## Gnai1, Uncharacterized protein, Cavia porcellus

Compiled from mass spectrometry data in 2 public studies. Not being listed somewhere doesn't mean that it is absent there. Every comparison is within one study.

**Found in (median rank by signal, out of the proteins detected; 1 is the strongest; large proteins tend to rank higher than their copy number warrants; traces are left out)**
* sclera: no. 610 of 6100 (1 study)
* choroid: no. 650 of 6700 (1 study)
* cochlea: no. 500 of 1300 (1 study)
* retina: no. 1600 of 6600 (1 study)